## Rattus norvegicus Pum1 (Pumilio homolog 1) [D3Z8L5]

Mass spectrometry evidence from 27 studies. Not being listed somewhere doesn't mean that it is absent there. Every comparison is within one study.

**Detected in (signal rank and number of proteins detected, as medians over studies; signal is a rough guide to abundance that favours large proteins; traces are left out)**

• heart primordium  no. 1200 of 7200 (1 study)
• primitive heart tube  no. 1700 of 7100 (1 study)
• INS-1 cells  no. 1800 of 5000 (1 study)
• INS-1E cells  no. 2300 of 6300 (2 studies, 1500 to 3200)
• astrocytes  no. 1800 of 3700 (1 study)
• cortical neurons  no. 2100 of 4700 (1 study)
• medial prefrontal cortex  no. 2200 of 4500 (1 study)
• spinal cord  no. 2700 of 6700 (2 studies, 1400 to 4100)
• neurointermediate lobe of pituitary  no. 2900 of 7400 (2 studies, 2800 to 3000)
• cardiomyocytes  no. 2100 of 4000 (1 study)
• submandibular gland  no. 2500 of 4700 (1 study)
• R28 cells  no. 2500 of 4200 (1 study)
• cultured neuronal cells  no. 3100 of 6300 (1 study)
• PC12 cells  no. 2500 of 3900 (1 study)
• nucleus accumbens  no. 3100 of 5900 (2 studies)
• bone marrow mesenchymal stromal cells  no. 3400 of 7300 (1 study)
• NR8383 cells  no. 3100 of 6000 (1 study)
• hippocampus  no. 3500 of 6800 (4 studies, 2100 to 5000)
• heart  no. 3400 of 6500 (2 studies, 3000 to 3800)
• frontal cortex  no. 3300 of 5800 (2 studies)
• glomerulus  no. 4300 of 6200 (1 study)

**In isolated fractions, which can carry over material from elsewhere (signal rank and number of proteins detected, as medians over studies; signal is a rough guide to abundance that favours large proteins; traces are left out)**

• INS-1E cells, nucleus  no. 2500 of 9300 (1 study)
• INS-1E cells, membranes  no. 2700 of 9300 (1 study)

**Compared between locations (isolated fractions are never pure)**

• cytoplasm vs total lysate, in Rattus norvegicus INS-1E cells: 1.8x lower (n=3)